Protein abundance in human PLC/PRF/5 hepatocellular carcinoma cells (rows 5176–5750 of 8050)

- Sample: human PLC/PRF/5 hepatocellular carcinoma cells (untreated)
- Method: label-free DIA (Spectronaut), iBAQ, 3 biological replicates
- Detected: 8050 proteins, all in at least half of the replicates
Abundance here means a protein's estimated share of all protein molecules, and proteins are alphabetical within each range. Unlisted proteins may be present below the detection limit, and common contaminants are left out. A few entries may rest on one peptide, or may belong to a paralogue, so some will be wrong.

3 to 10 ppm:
Arf-GAP with coiled-coil, ANK repeat and PH domain-containing protein 2 (ACAP2); Putative cytosolic acyl coenzyme A thioester hydrolase-like (ACOT7L); Malonate--CoA ligase ACSF3, mitochondrial (ACSF3); Actin-related protein 8 (ACTR8); Disintegrin and metalloproteinase domain-containing protein 17 (ADAM17); AF4/FMR2 family member 4 (AFF4); Aftiphilin (AFTPH); Protein argonaute-1 (AGO1); 1-acyl-sn-glycerol-3-phosphate acyltransferase epsilon (AGPAT5); AKT-interacting protein (AKTIP); UDP-N-acetylglucosamine transferase subunit ALG13 (ALG13); UDP-N-acetylglucosamine transferase subunit ALG14 (ALG14); DNA oxidative demethylase ALKBH2 (ALKBH2); Alkaline phosphatase, tissue-nonspecific isozyme (ALPL); Amphiphysin (AMPH); Ankyrin repeat and MYND domain-containing protein 2 (ANKMY2); Ankyrin repeat domain-containing protein 17 (ANKRD17); Ankyrin repeat and SAM domain-containing protein 1A (ANKS1A); AP-3 complex subunit sigma-2 (AP3S2).
AP-4 complex subunit mu-1 (AP4M1); Brefeldin A-inhibited guanine nucleotide-exchange protein 3 (ARFGEF3); ADP-ribosylation factor-like protein 6 (ARL6); Cyclic AMP-dependent transcription factor ATF-1 (ATF1); Copper-transporting ATPase 2 (ATP7B); ATR-interacting protein (ATRIP); N-acetyllactosaminide beta-1,3-N-acetylglucosaminyltransferase 2 (B3GNT2); Bile acid-CoA:amino acid N-acyltransferase (BAAT); Breakpoint cluster region protein (BCR); Mitochondrial chaperone BCS1 (BCS1L); Protein bicaudal D homolog 2 (BICD2); BMP-2-inducible protein kinase (BMP2K); Nucleosome-remodeling factor subunit BPTF (BPTF); Protein C10 (C12orf57); UPF0711 protein C18orf21 (C18orf21); UPF0449 protein C19orf25 (C19orf25); UPF0688 protein C1orf174 (C1orf174); Uncharacterized protein C1orf226 (C1orf226); Protein C1orf43 (C1orf43).
UPF0489 protein C5orf22 (C5orf22); UPF0461 protein C5orf24 (C5orf24); Uncharacterized protein C6orf47 (C6orf47); UPF0415 protein C7orf25 (C7orf25); Calcium-dependent secretion activator 2 (CADPS2); Calretinin (CALB2); Coiled-coil domain-containing protein 127 (CCDC127); Girdin (CCDC88A); Coiled-coil domain-containing protein 90B, mitochondrial (CCDC90B); Cyclin-T1 (CCNT1); Cyclin-Y (CCNY); CD320 antigen (CD320); Codanin-1 (CDAN1); Cyclin-dependent kinase 12 (CDK12); CDK5 regulatory subunit-associated protein 2 (CDK5RAP2); Cyclin-dependent kinase 8 (CDK8); CDKN2A-interacting protein (CDKN2AIP); Chromodomain Y-like protein (CDYL); CCAAT/enhancer-binding protein epsilon (CEBPE).
Centromere protein S (CENPS); Centrosomal protein of 170 kDa protein B (CEP170B); Centrosomal protein of 97 kDa (CEP97); Ceramide synthase 6 (CERS6); Centrin-3 (CETN3); Cilia- and flagella-associated protein 410 (CFAP410); Rab proteins geranylgeranyltransferase component A 2 (CHML); CCR4-NOT transcription complex subunit 8 (CNOT8); Collagen alpha-1(XVIII) chain (COL18A1); Atypical kinase COQ8A, mitochondrial (COQ8A); Cytochrome c oxidase copper chaperone (COX17); Carboxypeptidase M (CPM); Ceramide-1-phosphate transfer protein (CPTP); CREB-regulated transcription coactivator 1 (CRTC1); CREB-regulated transcription coactivator 2 (CRTC2); Very large A-kinase anchor protein (CRYBG3); Transcriptional repressor CTCF (CTCF); CTD nuclear envelope phosphatase 1 (CTDNEP1); RNA polymerase II subunit A C-terminal domain phosphatase (CTDP1).
Cathepsin L2 (CTSV); Cytoplasmic tRNA 2-thiolation protein 1 (CTU1); Cytoplasmic tRNA 2-thiolation protein 2 (CTU2); CUE domain-containing protein 2 (CUEDC2); Cytochrome b5 reductase 4 (CYB5R4); DDB1- and CUL4-associated factor 11 (DCAF11); Peroxisomal 2,4-dienoyl-CoA reductase [(3E)-enoyl-CoA-producing] (DECR2); Dehydrogenase/reductase SDR family member 13 (DHRS13); Probable ATP-dependent RNA helicase DHX34 (DHX34); DnaJ homolog subfamily B member 2 (DNAJB2); DnaJ homolog subfamily C member 25 (DNAJC25); DnaJ homolog subfamily C member 5 (DNAJC5); Dynamin-binding protein (DNMBP); Segment polarity protein dishevelled homolog DVL-2 (DVL2); Segment polarity protein dishevelled homolog DVL-3 (DVL3); Decapping and exoribonuclease protein (DXO); Dual specificity tyrosine-phosphorylation-regulated kinase 1A (DYRK1A); EF-hand calcium-binding domain-containing protein 14 (EFCAB14); ELAV-like protein 2 (ELAVL2).
ETS-related transcription factor Elf-1 (ELF1); EPM2A-interacting protein 1 (EPM2AIP1); Receptor tyrosine-protein kinase erbB-3 (ERBB3); DNA excision repair protein ERCC-1 (ERCC1); DNA excision repair protein ERCC-5 (ERCC5); ERI1 exoribonuclease 3 (ERI3); Serine/threonine-protein kinase/endoribonuclease IRE1 (ERN1); Splicing factor ESS-2 homolog (ESS2); Histone-lysine N-methyltransferase EZH2 (EZH2); Coagulation factor X (F10); Fatty acid-binding protein, adipocyte (FABP4); Constitutive coactivator of peroxisome proliferator-activated receptor gamma (FAM120B); Membrane protein FAM174A (FAM174A); Protein FAM177A1 (FAM177A1); Protein FAM98C (FAM98C); Fibulin-1 (FBLN1); F-box only protein 21 (FBXO21); F-box only protein 30 (FBXO30); F-box only protein 6 (FBXO6).
Fasciculation and elongation protein zeta-2 (FEZ2); Fibroblast growth factor receptor 3 (FGFR3); Four and a half LIM domains protein 3 (FHL3); Folliculin (FLCN); FLYWCH-type zinc finger-containing protein 1 (FLYWCH1); Ferric-chelate reductase 1 (FRRS1); 40S small subunit processome assembly factor 1 (FSAF1); GDP-fucose protein O-fucosyltransferase 4 (FUT11); Glucose-6-phosphatase 3 (G6PC3); GRIP and coiled-coil domain-containing protein 1 (GCC1); Glucokinase regulatory protein (GCKR); Gem-associated protein 4 (GEMIN4); ADP-ribosylation factor-binding protein GGA2 (GGA2); ARF GTPase-activating protein GIT2 (GIT2); Guanine nucleotide-binding protein G(I)/G(S)/G(O) subunit gamma-4 (GNG4); GPALPP motifs-containing protein 1 (GPALPP1); General transcription factor IIH subunit 1 (GTF2H1); General transcription factor IIH subunit 4 (GTF2H4); 5-taurinomethyluridine-[tRNA] synthase subunit GTPB3, mitochondrial (GTPBP3).
Putative GTP-binding protein 6 (GTPBP6); HAUS augmin-like complex subunit 5 (HAUS5); HMG domain-containing protein 4 (HMGXB4); Heterogeneous nuclear ribonucleoprotein C-like 1 (HNRNPCL1); 3 beta-hydroxysteroid dehydrogenase type 7 (HSD3B7); Heat shock factor protein 1 (HSF1); Putative heat shock protein HSP 90-beta 2 (HSP90AB2P); Serine protease HTRA3 (HTRA3); Antiviral innate immune response effector IFIT1 (IFIT1); Insulin-like growth factor-binding protein 4 (IGFBP4); Immunoglobulin superfamily member 8 (IGSF8); Interleukin-6 receptor subunit beta (IL6ST); Integrator complex subunit 9 (INTS9); Importin-11 (IPO11); Ras GTPase-activating-like protein IQGAP3 (IQGAP3); IQ motif and SEC7 domain-containing protein 1 (IQSEC1); Interleukin-1 receptor-associated kinase-like 2 (IRAK2); Probable E3 ubiquitin-protein ligase IRF2BPL (IRF2BPL); T-cell immunomodulatory protein (ITFG1).
Integrin beta-4 (ITGB4); Histone acetyltransferase KAT8 (KAT8); Katanin p80 WD40 repeat-containing subunit B1 (KATNB1); BTB/POZ domain-containing protein KCTD6 (KCTD6); Dyslexia-associated protein KIAA0319-like protein (KIAA0319L); Kinesin-like protein KIF20A (KIF20A); Kelch domain-containing protein 4 (KLHDC4); Outer kinetochore KNL1 complex subunit KNL1 (KNL1); KxDL motif-containing protein 1 (KXD1); Kynurenine--oxoglutarate transaminase 1 (KYAT1); Lysophospholipid acyltransferase LPCAT4 (LPCAT4); Leucine-rich repeat serine/threonine-protein kinase 1 (LRRK1); Macoilin (MACO1); Glycoprotein endo-alpha-1,2-mannosidase (MANEA); Mitogen-activated protein kinase kinase kinase 11 (MAP3K11); MAP7 domain-containing protein 2 (MAP7D2); Mitogen-activated protein kinase 12 (MAPK12); Mitogen-activated protein kinase 8 (MAPK8); MAP kinase-activated protein kinase 3 (MAPKAPK3).
Myelin basic protein (MBP); Germinal-center associated nuclear protein (MCM3AP); Midasin (MDN1); Mediator of RNA polymerase II transcription subunit 11 (MED11); Mediator of RNA polymerase II transcription subunit 16 (MED16); Mediator of RNA polymerase II transcription subunit 30 (MED30); Mediator of RNA polymerase II transcription subunit 8 (MED8); Melanotransferrin (MELTF); Lactadherin (MFGE8); MICAL-like protein 1 (MICALL1); Protein MIS12 homolog (MIS12); Protein Mis18-alpha (MIS18A); Uncharacterized protein MISP3 (MISP3); Matrix metalloproteinase-15 (MMP15); Vacuolar fusion protein MON1 homolog B (MON1B); MAGUK p55 subfamily member 2 (MPP2); Mitochondrial inner membrane protein Mpv17 (MPV17); Cytochrome c oxidase subunit 3 (MT-CO3); Transcription termination factor 4, mitochondrial (MTERF4).
Mitochondrial fission regulator 1 (MTFR1); Myotubularin-related protein 10 (MTMR10); Phosphatidylinositol-3,5-bisphosphate 3-phosphatase MTMR2 (MTMR2); 5-taurinomethyluridine-[tRNA] synthase subunit MTO1, mitochondrial (MTO1); Methionine synthase (MTR); Mitochondrial ubiquitin ligase activator of NFKB 1 (MUL1); N-alpha-acetyltransferase 11 (NAA11); H/ACA ribonucleoprotein complex non-core subunit NAF1 (NAF1); N-acylneuraminate-9-phosphatase (NANP); Condensin-2 complex subunit D3 (NCAPD3); Neurochondrin (NCDN); Nuclear envelope integral membrane protein 1 (NEMP1); Nucleolus and neural progenitor protein (NEPRO); NF-kappa-B inhibitor epsilon (NFKBIE); Nipped-B-like protein (NIPBL); Nucleolar protein 8 (NOL8); COUP transcription factor 1 (NR2F1); Nuclear receptor-binding factor 2 (NRBF2); Kinetochore-associated protein NSL1 homolog (NSL1).
Non-structural maintenance of chromosomes element 1 homolog (NSMCE1); E3 SUMO-protein ligase NSE2 (NSMCE2); Non-structural maintenance of chromosomes element 4 homolog A (NSMCE4A); NAD-capped RNA hydrolase NUDT12 (NUDT12); Nucleoporin NUP42 (NUP42); Dehydrodolichyl diphosphate synthase complex subunit NUS1 (NUS1); 2-oxoglutarate and iron-dependent oxygenase domain-containing protein 3 (OGFOD3); Partitioning defective 3 homolog (PARD3); Circadian clock protein PASD1 (PASD1); Poly(rC)-binding protein 3 (PCBP3); Proprotein convertase subtilisin/kexin type 9 (PCSK9); Glucose 1,6-bisphosphate synthase (PGM2L1); CDP-diacylglycerol--glycerol-3-phosphate 3-phosphatidyltransferase, mitochondrial (PGS1); Histone lysine demethylase PHF8 (PHF8); Phosphorylase b kinase regulatory subunit beta (PHKB); GPI ethanolamine phosphate transferase 2, catalytic subunit (PIGG); Phosphatidylinositol 3-kinase regulatory subunit alpha (PIK3R1); Phosphatidylinositol 3-kinase regulatory subunit beta (PIK3R2); PIN2/TERF1-interacting telomerase inhibitor 1 (PINX1).
Phosphatidylinositol 5-phosphate 4-kinase type-2 beta (PIP4K2B); Phosphatidylserine decarboxylase proenzyme, mitochondrial (PISD); Membrane-associated phosphatidylinositol transfer protein 1 (PITPNM1); Plakophilin-4 (PKP4); 1-phosphatidylinositol 4,5-bisphosphate phosphodiesterase beta-1 (PLCB1); Pleckstrin homology domain-containing family A member 3 (PLEKHA3); Arginine/serine-rich protein PNISR (PNISR); DNA polymerase delta subunit 4 (POLD4); DNA-directed RNA polymerase I subunit RPA43 (POLR1F); DNA-directed RNA polymerase II subunit RPB9 (POLR2I); DNA-directed RNA polymerase III subunit RPC1 (POLR3A); DNA-directed RNA polymerase III subunit RPC4 (POLR3D); Liprin-beta-2 (PPFIBP2); Serine/threonine-protein phosphatase 2B catalytic subunit gamma isoform (PPP3CC); Calcineurin subunit B type 1 (PPP3R1); Serine/threonine-protein kinase D2 (PRKD2); Protein arginine N-methyltransferase 7 (PRMT7); Prominin-1 (PROM1); Phosphoribosyltransferase domain-containing protein 1 (PRTFDC1).
PSME3-interacting protein (PSME3IP1); Protein prenyltransferase alpha subunit repeat-containing protein 1 (PTAR1); Protein tyrosine phosphatase type IVA 2 (PTP4A2); Receptor-type tyrosine-protein phosphatase kappa (PTPRK); Pumilio homolog 2 (PUM2); tRNA pseudouridine(38/39) synthase (PUS3); Ras-related protein Rab-28 (RAB28); Ras-related protein Rab-2B (RAB2B); Rab GTPase-binding effector protein 1 (RABEP1); Rab GTPase-activating protein 1-like (RABGAP1L); Ras-related C3 botulinum toxin substrate 3 (RAC3); Cell cycle checkpoint protein RAD1 (RAD1); RAD51-associated protein 1 (RAD51AP1); Ankycorbin (RAI14); Ral GTPase-activating protein subunit beta (RALGAPB); Ras-associated and pleckstrin homology domains-containing protein 1 (RAPH1); E3 ubiquitin-protein ligase RBBP6 (RBBP6); Recombining binding protein suppressor of hairless (RBPJ); RNA-binding protein with multiple splicing 2 (RBPMS2).
CAAX prenyl protease 2 (RCE1); Serine/threonine-protein kinase RIO1 (RIOK1); Serine/threonine-protein kinase RIO3 (RIOK3); Regulator of MON1-CCZ1 complex (RMC1); E3 ubiquitin-protein transferase RMND5A (RMND5A); E3 ubiquitin-protein ligase RNF181 (RNF181); RING-box protein 2 (RNF7); Retrotransposon Gag-like protein 8A (RTL8A); Retinoic acid receptor RXR-alpha (RXRA); Protein SAAL1 (SAAL1); Vesicle transport protein SFT2B (SFT2D2); SAGA-associated factor 29 (SGF29); SH3 domain-binding protein 1 (SH3BP1); SH2 domain-containing adapter protein B (SHB); Signal-induced proliferation-associated protein 1 (SIPA1); Solute carrier family 15 member 1 (SLC15A1); Monocarboxylate transporter 4 (SLC16A3); Solute carrier family 25 member 33 (SLC25A33); Mitochondrial glutathione transporter SLC25A40 (SLC25A40).
Zinc transporter 6 (SLC30A6); Zinc transporter ZIP10 (SLC39A10); Zinc transporter ZIP11 (SLC39A11); Electrogenic sodium bicarbonate cotransporter 1 (SLC4A4); Sodium bicarbonate cotransporter 3 (SLC4A7); Y+L amino acid transporter 2 (SLC7A6); Antileukoproteinase (SLPI); SWI/SNF-related matrix-associated actin-dependent regulator of chromatin subfamily A member 2 (SMARCA2); Smoothelin (SMTN); N-lysine methyltransferase SMYD2 (SMYD2); Histone-lysine N-methyltransferase SMYD3 (SMYD3); Sorting nexin-11 (SNX11); Sorting nexin-30 (SNX30); Vinexin (SORBS3); Son of sevenless homolog 1 (SOS1); Transcription factor Sp3 (SP3); Spermatogenesis-associated protein 20 (SPATA20); Serine/arginine-rich splicing factor 12 (SRSF12); Microtubule nucleation factor SSNA1 (SSNA1).
Signal transducer and activator of transcription 5B (STAT5B); STING ER exit protein (STEEP1); SCL-interrupting locus protein (STIL); Serine/threonine-protein kinase 10 (STK10); Serine/threonine-protein kinase 32C (STK32C); Steryl-sulfatase (STS); Sulfotransferase 1E1 (SULT1E1); Nesprin-1 (SYNE1); Synergin gamma (SYNRG); Transcription initiation factor TFIID subunit 10 (TAF10); Transcription initiation factor TFIID subunit 12 (TAF12); Transcription initiation factor TFIID subunit 4 (TAF4); Transcription initiation factor TFIID subunit 5 (TAF5); Transcription initiation factor TFIID subunit 6 (TAF6); TAF6-like RNA polymerase II p300/CBP-associated factor-associated factor 65 kDa subunit 6L (TAF6L); Phosphatidate cytidylyltransferase, mitochondrial (TAMM41); Protein TANC1 (TANC1); Tax1-binding protein 1 (TAX1BP1); TBC1 domain family member 10A (TBC1D10A).
TBC1 domain family member 22B (TBC1D22B); TBC1 domain family member 24 (TBC1D24); TBC1 domain family member 8B (TBC1D8B); Transcription elongation factor A protein-like 3 (TCEAL3); Transcription factor 12 (TCF12); Ribosome quality control complex subunit TCF25 (TCF25); G/T mismatch-specific thymine DNA glycosylase (TDG); Transcriptional enhancer factor TEF-1 (TEAD1); tRNA (32-2'-O)-methyltransferase regulator THADA (THADA); Mitochondrial import inner membrane translocase subunit Tim10 B (TIMM10B); Transducin-like enhancer protein 3 (TLE3); Transmembrane emp24 domain-containing protein 3 (TMED3); Transmembrane protein 169 (TMEM169); Transmembrane protein 177 (TMEM177); Transmembrane protein 237 (TMEM237); Trimeric intracellular cation channel type B (TMEM38B); Transmembrane protein 59 (TMEM59); Transmembrane protein 62 (TMEM62); Mechanosensitive cation channel TMEM63B (TMEM63B).
DGAT1/2-independent enzyme synthesizing storage lipids (TMEM68); TOM1-like protein 2 (TOM1L2); Torsin-2A (TOR2A); TOX high mobility group box family member 3 (TOX3); Tubulin polymerization-promoting protein family member 3 (TPPP3); TRAF-type zinc finger domain-containing protein 1 (TRAFD1); E3 ubiquitin-protein ligase TRIM21 (TRIM21); E3 ubiquitin-protein ligase TRIM33 (TRIM33); TRIO and F-actin-binding protein (TRIOBP); tRNA methyltransferase 10 homolog A (TRMT10A); TSC22 domain family protein 4 (TSC22D4); Testis-specific Y-encoded-like protein 2 (TSPYL2); TELO2-interacting protein 1 homolog (TTI1); Alpha-tocopherol transfer protein-like (TTPAL); Gamma-tubulin complex component 4 (TUBGCP4); Thioredoxin domain-containing protein 11 (TXNDC11); tRNA wybutosine-synthesizing protein 3 homolog (TYW3); Ubiquitin/ISG15-conjugating enzyme E2 L6 (UBE2L6); Ubiquitin domain-containing protein 1 (UBTD1).
UBX domain-containing protein 8 (UBXN8); UDP-glucose:glycoprotein glucosyltransferase 2 (UGGT2); Ubiquinol-cytochrome c reductase complex assembly factor 4 (UQCC4); Ubiquitin carboxyl-terminal hydrolase 22 (USP22); Ubiquitin carboxyl-terminal hydrolase 48 (USP48); Vam6/Vps39-like protein (VPS39); Vacuolar protein sorting-associated protein 41 homolog (VPS41); Integrator complex assembly factor WDR73 (WDR73); WD repeat-containing protein 81 (WDR81); DNA repair protein complementing XP-C cells (XPC); YEATS domain-containing protein 4 (YEATS4); E3 SUMO-protein ligase ZBED1 (ZBED1); Zinc finger C2HC domain-containing protein 1A (ZC2HC1A); Zinc finger CCCH domain-containing protein 13 (ZC3H13); Zinc finger CCCH domain-containing protein 7A (ZC3H7A); Palmitoyltransferase ZDHHC5 (ZDHHC5); E3 ubiquitin-protein ligase ZFP91 (ZFP91); Zinc finger FYVE domain-containing protein 21 (ZFYVE21); Zinc finger matrin-type protein 2 (ZMAT2).
Zinc finger protein 148 (ZNF148); Zinc finger protein 281 (ZNF281); Zinc finger protein 668 (ZNF668); E3 ubiquitin-protein ligase ZNRF2 (ZNRF2); Protein zyg-11 homolog B (ZYG11B).

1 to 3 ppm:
Multidrug resistance-associated protein 1 (ABCC1); A-kinase anchor protein 11 (AKAP11); Probable RNA/DNA demethylase ALKBH6 (ALKBH6); Alpha-ketoglutarate-dependent dioxygenase alkB homolog 7, mitochondrial (ALKBH7); Anaphase-promoting complex subunit 16 (ANAPC16); Apoptotic protease-activating factor 1 (APAF1); DNA dC->dU-editing enzyme APOBEC-3B (APOBEC3B); Rho GTPase-activating protein 5 (ARHGAP5); Rho guanine nucleotide exchange factor 28 (ARHGEF28); AT-rich interactive domain-containing protein 2 (ARID2); ADP-ribosylation factor-like protein 2-binding protein (ARL2BP); Armadillo-like helical domain-containing protein 3 (ARMH3); Probable phospholipid-transporting ATPase IIA (ATP9A); Transcriptional regulator ATRX (ATRX); Biorientation of chromosomes in cell division protein 1-like 1 (BOD1L1); Mitotic checkpoint serine/threonine-protein kinase BUB1 (BUB1); Protein C19orf12 (C19orf12); C2 domain-containing protein 2 (C2CD2); Phospholipid transfer protein C2CD2L (C2CD2L); Mitochondrial protein C2orf69 (C2orf69); Calcium/calmodulin-dependent protein kinase type II subunit gamma (CAMK2G); Caspase recruitment domain-containing protein 19 (CARD19); Caskin-2 (CASKIN2); G2/mitotic-specific cyclin-B2 (CCNB2); Serine/threonine-protein kinase MRCK alpha (CDC42BPA).
Ceramide synthase 5 (CERS5); Chondroitin sulfate synthase 2 (CHPF); Corepressor interacting with RBPJ 1 (CIR1); Battenin (CLN3); CKLF-like MARVEL transmembrane domain-containing protein 8 (CMTM8); COMM domain-containing protein 8 (COMMD8); COMM domain-containing protein 9 (COMMD9); Cytoplasmic polyadenylation element-binding protein 4 (CPEB4); Rootletin (CROCC); Diacylglycerol lipase-beta (DAGLB); DDB1- and CUL4-associated factor 1 (DCAF1); DNA damage-binding protein 2 (DDB2); Probable ATP-dependent RNA helicase DDX53 (DDX53); DENN domain-containing protein 4C (DENND4C); Microprocessor complex subunit DGCR8 (DGCR8); Divergent protein kinase domain 1A (DIPK1A); ATP synthase subunit s, mitochondrial (DMAC2L); Dynein axonemal heavy chain 8 (DNAH8); DnaJ homolog subfamily B member 9 (DNAJB9); Protein downstream neighbor of Son (DONSON); Protein DPCD (DPCD); Dystonin (DST); tRNA-uridine aminocarboxypropyltransferase 1 (DTWD1); tRNA-uridine aminocarboxypropyltransferase 2 (DTWD2); tRNA-dihydrouridine(16/17) synthase [NAD(P)(+)]-like (DUS1L).
Cilium assembly protein DZIP1 (DZIP1); Receptor-binding cancer antigen expressed on SiSo cells (EBAG9); Eukaryotic translation initiation factor 4E transporter (EIF4ENIF1); Elongator complex protein 6 (ELP6); Serine protease FAM111B (FAM111B); Flavin-containing monooxygenase 1 (FMO1); FERM domain-containing protein 4A (FRMD4A); Gap junction beta-1 protein (GJB1); Guanine nucleotide-binding protein subunit beta-4 (GNB4); EKC/KEOPS complex subunit GON7 (GON7); G patch domain-containing protein 8 (GPATCH8); G protein-regulated inducer of neurite outgrowth 3 (GPRIN3); Homocysteine-responsive endoplasmic reticulum-resident ubiquitin-like domain member 1 protein (HERPUD1); HIRA-interacting protein 3 (HIRIP3); Homer protein homolog 1 (HOMER1); Interferon-related developmental regulator 1 (IFRD1); Interferon regulatory factor 2 (IRF2); Insulin receptor substrate 2 (IRS2); Integrin beta-1-binding protein 2 (ITGB1BP2); BTB/POZ domain-containing protein KCTD1 (KCTD1); Protein KHNYN (KHNYN); Kinesin-like protein KIF14 (KIF14); Kinesin heavy chain isoform 5C (KIF5C); LETM1 domain-containing protein 1 (LETMD1); Lysophosphatidylcholine acyltransferase 1 (LPCAT1).
Leucine-rich repeat and calponin homology domain-containing protein 1 (LRCH1); Low-density lipoprotein receptor-related protein 10 (LRP10); Low-density lipoprotein receptor-related protein 2 (LRP2); Volume-regulated anion channel subunit LRRC8A (LRRC8A); Muscleblind-like protein 2 (MBNL2); Mediator of RNA polymerase II transcription subunit 12 (MED12); Mediator of RNA polymerase II transcription subunit 27 (MED27); Mediator of RNA polymerase II transcription subunit 31 (MED31); Menin (MEN1); E3 ubiquitin-protein ligase makorin-2 (MKRN2); Meiotic nuclear division protein 1 homolog (MND1); Mitochondrial ribosome-associated GTPase 2 (MTG2); Phosphatidylinositol-3,5-bisphosphate 3-phosphatase MTMR14 (MTMR14); Myelin expression factor 2 (MYEF2); N-acetylglucosamine-1-phosphodiester alpha-N-acetylglucosaminidase (NAGPA); Condensin-2 complex subunit G2 (NCAPG2); Nuclear receptor coactivator 3 (NCOA3); Arginine-hydroxylase NDUFAF5, mitochondrial (NDUFAF5); Merlin (NF2); Uncharacterized protein NKAPD1 (NKAPD1); Putative nucleoside diphosphate kinase (NME2P1); Glycylpeptide N-tetradecanoyltransferase 2 (NMT2); Numb-like protein (NUMBL); OCIA domain-containing protein 2 (OCIAD2); Origin recognition complex subunit 1 (ORC1).
Oxysterol-binding protein-related protein 3 (OSBPL3); Osteopetrosis-associated transmembrane protein 1 (OSTM1); Pantothenate kinase 2, mitochondrial (PANK2); Pantothenate kinase 3 (PANK3); Protein mono-ADP-ribosyltransferase PARP12 (PARP12); Pre-B-cell leukemia transcription factor 2 (PBX2); [Pyruvate dehydrogenase (acetyl-transferring)] kinase isozyme 2, mitochondrial (PDK2); PDZ domain-containing protein 8 (PDZD8); Peroxisomal membrane protein PEX16 (PEX16); Phosphoinositide 3-kinase adapter protein 1 (PIK3AP1); 1-phosphatidylinositol 4,5-bisphosphate phosphodiesterase gamma-2 (PLCG2); Procollagen-lysine,2-oxoglutarate 5-dioxygenase 2 (PLOD2); Mismatch repair endonuclease PMS2 (PMS2); DNA polymerase epsilon catalytic subunit A (POLE); DNA-directed RNA polymerase III subunit RPC5 (POLR3E); Protein O-linked-mannose beta-1,2-N-acetylglucosaminyltransferase 1 (POMGNT1); Protein phosphatase 1 regulatory subunit 12B (PPP1R12B); Serine/threonine-protein phosphatase 2A 56 kDa regulatory subunit beta isoform (PPP2R5B); 5'-AMP-activated protein kinase subunit gamma-2 (PRKAG2); Proline-rich protein 11 (PRR11); Phosphatidylglycerophosphatase and protein-tyrosine phosphatase 1 (PTPMT1); Tyrosine-protein phosphatase non-receptor type 9 (PTPN9); Receptor-type tyrosine-protein phosphatase mu (PTPRM); tRNA pseudouridine synthase Pus10 (PUS10); DNA repair protein RAD51 homolog 3 (RAD51C).
Reticulocalbin-3 (RCN3); Reticulophagy regulator 2 (RETREG2); Rhomboid domain-containing protein 2 (RHBDD2); Inactive rhomboid protein 1 (RHBDF1); Receptor-interacting serine/threonine-protein kinase 4 (RIPK4); E3 ubiquitin-protein ligase RNF149 (RNF149); RPA-interacting protein (RPAIN); Putative RNA polymerase II subunit B1 CTD phosphatase RPAP2 (RPAP2); Ribonuclease P protein subunit p14 (RPP14); Lysine-specific demethylase RSBN1L (RSBN1L); Protein RUFY3 (RUFY3); Myotubularin-related protein 5 (SBF1); Thioredoxin reductase-like selenoprotein T (SELENOT); O-phosphoseryl-tRNA(Sec) selenium transferase (SEPSECS); Serine incorporator 1 (SERINC1); SH3 and PX domain-containing protein 2A (SH3PXD2A); Serine/threonine-protein kinase SIK2 (SIK2); Sodium-dependent phosphate transporter 2 (SLC20A2); Long-chain fatty acid transport protein 1 (SLC27A1); Sarcolemmal membrane-associated protein (SLMAP); SWI/SNF-related matrix-associated actin-dependent regulator of chromatin subfamily A-like protein 1 (SMARCAL1); Serine/threonine-protein kinase SMG1 (SMG1); Nonsense-mediated mRNA decay factor SMG5 (SMG5); Small integral membrane protein 26 (SMIM26); Mitochondrial inner membrane m-AAA protease component paraplegin (SPG7).
Cohesin subunit SA-1 (STAG1); Signal transducer and activator of transcription 5A (STAT5A); Serine/threonine-protein kinase 38-like (STK38L); Sulfotransferase 1C2 (SULT1C2); Small ubiquitin-related modifier 3 (SUMO3); STAGA complex 65 subunit gamma (SUPT7L); Transcription initiation factor TFIID subunit 8 (TAF8); Transcription initiation factor TFIID subunit 9B (TAF9B); Transmembrane anterior posterior transformation protein 1 homolog (TAPT1); T-box transcription factor T (TBXT); Testis development-related protein (TDRP); Transcription factor Dp-1 (TFDP1); Transforming growth factor-beta receptor-associated protein 1 (TGFBRAP1); Transducin-like enhancer protein 1 (TLE1); Transmembrane protein 179B (TMEM179B); Transmembrane protein 181 (TMEM181); Transmembrane protein 201 (TMEM201); Transmembrane protein 35B (TMEM35B); Transmembrane protein 65 (TMEM65); Transmembrane protein with metallophosphoesterase domain (TMPPE); Tumor necrosis factor receptor superfamily member 10A (TNFRSF10A); E3 ubiquitin-protein ligase TRIM47 (TRIM47); Transformation/transcription domain-associated protein (TRRAP); Tetratricopeptide repeat protein 17 (TTC17); Thioredoxin-like protein 4A (TXNL4A).
UBX domain-containing protein 2A (UBXN2A); Regulator of nonsense transcripts 3A (UPF3A); Ubiquinol-cytochrome c reductase complex assembly factor 6 (UQCC6); Nucleolar pre-ribosomal-associated protein 1 (URB1); Ubiquitin carboxyl-terminal hydrolase 13 (USP13); GATOR2 complex protein WDR59 (WDR59); WD repeat-containing protein 89 (WDR89); Telomerase Cajal body protein 1 (WRAP53); 5'-3' exoribonuclease 1 (XRN1); YY1-associated factor 2 (YAF2); Zinc finger CCCH domain-containing protein 8 (ZC3H8); AN1-type zinc finger protein 1 (ZFAND1); Zinc finger MIZ domain-containing protein 2 (ZMIZ2); Zinc finger protein 346 (ZNF346); Outer kinetochore KNL1 complex subunit ZWINT (ZWINT).